## Sar1b (Small COPII coat GTPase SAR1B) in Mus musculus [Q9CQC9] (entries 1 to 181 of 362)

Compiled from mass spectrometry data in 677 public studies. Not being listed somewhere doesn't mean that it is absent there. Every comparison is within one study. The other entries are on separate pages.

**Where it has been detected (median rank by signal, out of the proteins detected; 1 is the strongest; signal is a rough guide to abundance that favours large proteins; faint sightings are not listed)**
• MIN6 cells	rank 300 of 8300 (1 study)
• adipose tissue	rank 270 of 6500 (1 study)
• spinal cord macrophages	rank 340 of 8400 (1 study)
• gonadal adipose tissue	rank 310 of 6400 (1 study)
• pancreas	rank 360 of 7000 (3 studies, 240 to 900)
• IMG microglial cells	rank 390 of 7700 (2 studies, 260 to 530)
• rectus femoris muscle	rank 260 of 2700 (1 study)
• muscle	rank 300 of 3500 (3 studies, 180 to 330)
• tibialis anterior muscle	rank 230 of 1900 (4 studies, 190 to 360)
• large intestine	rank 460 of 7300 (1 study)
• extensor digitorum longus muscle	rank 340 of 3400 (2 studies, 160 to 530)
• midbrain	rank 420 of 5100 (1 study)
• small intestine	rank 460 of 6000 (2 studies, 120 to 810)
• triceps brachii muscle	rank 270 of 2000 (1 study)
• skeletal muscle	rank 340 of 3000 (16 studies, middle half 220 to 420)
• sublingual gland	rank 380 of 3900 (1 study)
• subcutaneous white adipose tissue	rank 490 of 6100 (3 studies, 360 to 1000)
• mini-oocytes	rank 500 of 6000 (1 study)
• gastrocnemius muscle	rank 310 of 2300 (8 studies, middle half 260 to 360)
• hepatoma cells	rank 640 of 8600 (1 study)
• Paneth cells (Mus musculus with Salmonella enterica)	rank 510 of 4600 (1 study)
• subcutaneous adipose tissue	rank 600 of 6200 (2 studies, 490 to 710)
• γδT17 cells	rank 600 of 6100 (1 study)
• stomach	rank 680 of 7700 (3 studies, 320 to 1600)
• quadriceps muscle	rank 430 of 3100 (3 studies, 310 to 1500)
• Paneth cells	rank 530 of 4600 (1 study)
• calvarial osteoblasts	rank 540 of 4800 (1 study)
• submandibular gland	rank 490 of 3900 (1 study)
• spleen	rank 680 of 7500 (9 studies, middle half 610 to 1400)
• lacrimal gland	rank 310 of 1500 (1 study)
• ovary	rank 670 of 6900 (2 studies, 280 to 1100)
• liver	rank 550 of 4500 (94 studies, middle half 390 to 740)
• kidney tubules	rank 640 of 6100 (2 studies, 580 to 700)
• cultured microglia	rank 710 of 7000 (1 study)
• immortalized macrophages	rank 600 of 4900 (1 study)
• thymus	rank 790 of 7900 (2 studies, 600 to 970)
• mast cells	rank 720 of 6600 (1 study)
• prostate	rank 510 of 3100 (2 studies, 370 to 640)
• right ventricle	rank 630 of 4800 (4 studies, 300 to 2100)
• gonadal white adipocytes	rank 800 of 7600 (1 study)
• small cell lung cancer cells	rank 740 of 5700 (1 study)
• Neuro-2a cells	rank 710 of 5200 (4 studies, 420 to 1200)
• pancreatic cancer organoids	rank 750 of 5100 (1 study)
• primary neurons	rank 1000 of 9200 (1 study)
• jejunum	rank 720 of 4500 (4 studies, 320 to 2400)
• bone marrow inflammatory monocytes	rank 880 of 6700 (1 study)
• soleus muscle	rank 710 of 4200 (7 studies, 240 to 1500)
• BV-2 cells	rank 860 of 6000 (5 studies, 650 to 1900)
• hematopoietic progenitor cells	rank 900 of 6600 (1 study)
• saliva	rank 580 of 2700 (1 study)
• brown adipose tissue	rank 750 of 4300 (11 studies, middle half 580 to 1200)
• cancer-associated fibroblasts	rank 860 of 5500 (1 study)
• cytotoxic T cells	rank 950 of 6600 (5 studies, 700 to 1100)
• lens fiber cells	rank 560 of 2300 (1 study)
• alveolar macrophages	rank 750 of 4000 (1 study)
• cortico-hippocampal neurons	rank 740 of 3800 (1 study)
• bone marrow	rank 1100 of 7600 (2 studies, 470 to 1600)
• pericytes	rank 860 of 5000 (1 study)
• gastric epithelial cells	rank 820 of 4400 (1 study)
• hepatocytes	rank 780 of 3900 (5 studies, 210 to 1300)
• corpus callosum	rank 890 of 5100 (2 studies, 750 to 1000)
• primary hepatocytes	rank 880 of 4900 (2 studies, 670 to 1100)
• brainstem	rank 890 of 5000 (2 studies, 440 to 1300)
• RAW264.7 cells	rank 920 of 5100 (4 studies, 520 to 1600)
• neural progenitor cells	rank 630 of 2400 (3 studies, 580 to 1300)
• Hepa 1-6 cells	rank 1000 of 6100 (2 studies, 600 to 1500)
• fetal liver HSPCs	rank 810 of 3800 (1 study)
• ileum (Mus musculus with Schistosoma mansoni)	rank 440 of 1100 (1 study)
• Pfa1 cells	rank 850 of 4100 (1 study)
• aorta	rank 850 of 4000 (4 studies, 460 to 2000)
• epididymal white adipose tissue	rank 990 of 5500 (4 studies, 650 to 2000)
• left ventricle	rank 940 of 4700 (6 studies, 280 to 2000)
• activated B cells	rank 1200 of 7800 (2 studies, 900 to 1500)
• visceral adipose tissue	rank 1100 of 6300 (2 studies, 480 to 1700)
• MutuDC cells	rank 1100 of 6400 (1 study)
• kidney	rank 1000 of 5100 (25 studies, middle half 740 to 1200)
• colon	rank 910 of 3900 (9 studies, middle half 650 to 1400)
• intestinal organoids	rank 980 of 4600 (3 studies, 970 to 1600)
• blood progenitor cells	rank 1300 of 8300 (1 study)
• intestine	rank 1100 of 6000 (4 studies, 600 to 1800)
• renal proximal tubule cells	rank 660 of 2000 (1 study)
• microglia	rank 1100 of 5600 (10 studies, middle half 710 to 2000)
• heart	rank 920 of 3800 (30 studies, middle half 650 to 1200)
• diaphragm	rank 1200 of 6100 (1 study)
• round spermatids	rank 1200 of 6100 (2 studies, 830 to 1500)
• bone marrow neutrophils	rank 990 of 4100 (2 studies, 320 to 1700)
• pancreatic cancer cells	rank 1300 of 7100 (1 study)
• GT1-7 cells	rank 970 of 3700 (1 study)
• lung fibroblasts	rank 1400 of 7100 (1 study)
• T-cell blasts	rank 1000 of 4100 (1 study)
• bone marrow-derived dendritic cells (Mus musculus with Murine coronavirus)	rank 830 of 2600 (1 study)
• cecum	rank 1100 of 4200 (1 study)
• intestinal villus	rank 530 of 1000 (1 study)
• ileum	rank 1000 of 3600 (2 studies, 460 to 1500)
• left atrium	rank 1200 of 5300 (2 studies, 430 to 2000)
• granulosa cells	rank 950 of 3200 (1 study)
• osteoclasts	rank 980 of 3400 (1 study)
• small intestine epithelium	rank 1100 of 4200 (2 studies)
• C2C12 myotubes	rank 1000 of 3700 (4 studies, 450 to 1800)
• Hoxb8-derived macrophages	rank 1200 of 5100 (2 studies, 830 to 1600)
• right atrium	rank 1300 of 5500 (2 studies, 410 to 2100)
• leukemia stem cells	rank 1400 of 6100 (2 studies, 1100 to 1600)
• sperm	rank 1100 of 4200 (3 studies, 1100 to 1200)
• spermatocytes	rank 1500 of 7000 (1 study)
• colon (Mus musculus with Citrobacter rodentium)	rank 1200 of 4700 (1 study)
• intestinal epithelial cells	rank 1500 of 7300 (1 study)
• testis	rank 1300 of 5500 (8 studies, middle half 900 to 2200)
• lens	rank 990 of 3100 (2 studies, 860 to 1100)
• pancreatic islets	rank 1400 of 5700 (6 studies, 290 to 2000)
• peritoneal mast cells	rank 1200 of 4700 (1 study)
• full-grown oocytes	rank 1100 of 3800 (2 studies, 610 to 1600)
• bone marrow-derived dendritic cells	rank 970 of 2900 (2 studies, 950 to 990)
• skin	rank 950 of 2700 (3 studies, 630 to 1600)
• liver-recruited macrophages	rank 1300 of 4600 (1 study)
• AML12 cells	rank 1200 of 4100 (3 studies, 960 to 1900)
• cultured hippocampal neurons	rank 1200 of 4400 (1 study)
• iKras PDAC cells	rank 1300 of 5100 (1 study)
• kidney cortex	rank 770 of 1700 (1 study)
• retina	rank 1300 of 4800 (7 studies, 630 to 2500)
• lung neutrophils	rank 1200 of 4200 (1 study)
• heart infarct border zone	rank 1000 of 2900 (1 study)
• cerebellum	rank 1400 of 5700 (8 studies, middle half 1100 to 1500)
• KPK cells	rank 1100 of 3700 (1 study)
• CD4+ T cells	rank 1600 of 7100 (7 studies, 800 to 2500)
• CLU177 cells	rank 1300 of 4100 (1 study)
• immortalized bone marrow-derived macrophages	rank 1400 of 5100 (3 studies, 1300 to 1500)
• spermatogonia	rank 1500 of 5900 (2 studies, 1500 to 1600)
• gastruloids	rank 1400 of 5000 (1 study)
• bone marrow monocytes	rank 1300 of 4100 (1 study)
• muscle stem cells	rank 1500 of 5900 (2 studies, 560 to 2500)
• spinal cord stem cell cultures	rank 1400 of 4900 (1 study)
• bone marrow-derived macrophages	rank 1500 of 5600 (10 studies, middle half 1000 to 2000)
• CD8+ T cells	rank 1600 of 6500 (14 studies, middle half 1300 to 1700)
• cortical cultures	rank 1300 of 4200 (1 study)
• lung	rank 1600 of 6300 (15 studies, middle half 1100 to 2100)
• alveolar type 2 cells	rank 1300 of 3700 (1 study)
• mixed forebrain culture	rank 1200 of 3300 (1 study)
• embryonic fibroblasts	rank 1500 of 5300 (24 studies, middle half 1200 to 1800)
• neuroblastoma tumor	rank 1900 of 8200 (2 studies, 920 to 2800)
• heart left ventricle	rank 1100 of 2900 (7 studies, 590 to 2700)
• paw skin	rank 1700 of 6900 (2 studies, 1600 to 1900)
• sciatic nerve	rank 1700 of 6400 (5 studies, 1200 to 2900)
• ML-1 cells	rank 1700 of 7000 (1 study)
• bEnd.3 cells	rank 1500 of 5300 (2 studies, 590 to 2400)
• cortex	rank 1500 of 5400 (2 studies, 340 to 2700)
• brain	rank 1600 of 5700 (34 studies, middle half 1000 to 2100)
• hippocampal neurons	rank 1800 of 7300 (2 studies, 1100 to 2500)
• MEF cells	rank 1500 of 5100 (1 study)
• cortical neurons (Mus musculus with West Nile virus)	rank 1500 of 4800 (1 study)
• primary myoblasts	rank 1700 of 6000 (1 study)
• pancreatic epithelial cells	rank 1600 of 5400 (1 study)
• pre-B cells	rank 1200 of 3100 (1 study)
• Ba/F3 cells	rank 1500 of 4900 (3 studies, 1100 to 2100)
• pelvis	rank 1700 of 6100 (1 study)
• NSC-34 cells	rank 1800 of 6300 (1 study)
• peritoneal exudate cells	rank 1500 of 4700 (1 study)
• striatum	rank 1700 of 5700 (7 studies, 400 to 4700)
• AML cells	rank 1700 of 5600 (1 study)
• Th2 cells	rank 1900 of 7200 (2 studies, 1000 to 2800)
• dorsal root ganglion	rank 2100 of 8800 (2 studies, 1600 to 2700)
• naive CD4+ T cells	rank 1300 of 3500 (2 studies, 990 to 1700)
• neural retina	rank 1800 of 6200 (2 studies, 1700 to 1900)
• embryonic cerebral cortex	rank 1800 of 6200 (2 studies, 1400 to 2200)
• brain endothelial cells	rank 1600 of 4900 (4 studies, 1400 to 2000)
• N9 microglia	rank 1800 of 6300 (1 study)
• TtT/GF cells	rank 1000 of 2000 (1 study)
• calvaria	rank 1600 of 4600 (1 study)
• astrocytes	rank 1900 of 6800 (2 studies, 1200 to 2700)
• hippocampus	rank 1600 of 4500 (35 studies, middle half 1300 to 2400)
• forearm bone	rank 1900 of 6400 (1 study)
• thoracic aorta	rank 2100 of 7900 (1 study)
• spleen B cells	rank 1800 of 5900 (2 studies, 1100 to 2600)
• J774A.1 cells	rank 1900 of 5900 (1 study)
• embryonic stem cells	rank 1800 of 5700 (16 studies, middle half 960 to 3100)
• skeletal muscle fibers	rank 990 of 1700 (2 studies, 700 to 1300)
• NIH-3T3 cells	rank 1800 of 5300 (6 studies, 1600 to 3600)
• macrophages	rank 1800 of 5500 (2 studies, 1400 to 2300)
• femur	rank 2000 of 6200 (1 study)
• preosteoclasts	rank 1900 of 5600 (1 study)
• cortical cultures (Mus musculus with Human alphaherpesvirus 1)	rank 1600 of 4100 (1 study)
• embryo head	rank 2200 of 7400 (1 study)